## Danio rerio cgnl1 (Cingulin-like 1)

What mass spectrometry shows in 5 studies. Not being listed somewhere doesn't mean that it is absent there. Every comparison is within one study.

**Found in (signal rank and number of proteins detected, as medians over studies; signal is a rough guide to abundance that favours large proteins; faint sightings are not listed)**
* embryo	#1300 of 5700 (2 studies, 320 to 2300)
* PAC2 cells	#1700 of 6400 (1 study)
* ventricle	#2800 of 5000 (1 study)
* atrium	#3100 of 5300 (1 study)
* larval trunk	#3600 of 5700 (1 study)